Small ribosomal subunit protein uS9m (RPS9M) in Arabidopsis thaliana

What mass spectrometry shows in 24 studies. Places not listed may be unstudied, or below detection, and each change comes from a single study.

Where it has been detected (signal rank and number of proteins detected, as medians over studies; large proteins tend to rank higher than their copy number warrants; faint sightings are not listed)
* mature pollen	no. 1200 of 3700 (1 study)
* cultured cells	no. 2200 of 5100 (2 studies, 2100 to 2400)
* root	no. 2700 of 6600 (5 studies, 1800 to 3700)
* cell suspension culture	no. 2400 of 4800 (1 study)
* whole plant	no. 3400 of 7700 (2 studies, 3000 to 3700)
* seedling	no. 3200 of 5800 (7 studies, 1200 to 3700)
* seed	no. 5400 of 7800 (1 study)

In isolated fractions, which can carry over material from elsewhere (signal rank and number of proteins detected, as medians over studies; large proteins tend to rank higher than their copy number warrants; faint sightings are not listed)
* cultured cells, clathrin-coated vesicles	no. 650 of 3400 (1 study)
* cell suspension culture, soluble fraction	no. 1400 of 6000 (1 study)

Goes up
* ciaf1-1 mutant vs wild type Col-0 [leaves of mature rosette of Arabidopsis thaliana]: 1.3-fold (n=2)
* imbibed (48 h) vs freshly harvested seeds, polysomal fraction [seeds of Arabidopsis thaliana accession Col-0]: 2.5-fold (n=3)
* lon1-1 mutant vs wild type Col-0 [8-day-old dark-grown seedlings of Arabidopsis thaliana]: 1.8-fold (n=3)

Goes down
* Cvi-0 vs Col-0, imbibed seeds, polysomal fraction [seeds of Arabidopsis thaliana accession Cvi-0 vs seeds of Arabidopsis thaliana accession Col-0]: 3.1-fold (n=3)
* 24 h white light vs 0 h (etiolated) [whole seedlings of Arabidopsis thaliana Col-0 grown 3 days in the dark]: 1.6-fold (n=3)
* 72 h white light vs 0 h (etiolated) [whole seedlings of Arabidopsis thaliana Col-0 grown 3 days in the dark]: 1.6-fold (n=3)
* 96 h white light vs 0 h (etiolated) [whole seedlings of Arabidopsis thaliana Col-0 grown 3 days in the dark]: 2-fold (n=3)

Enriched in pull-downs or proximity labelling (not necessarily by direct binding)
* mtIF3-HA pull-down vs wild-type control pull-down [anti-HA pull-downs from mitochondria purified from Arabidopsis thaliana]: 7.3-fold (n=2)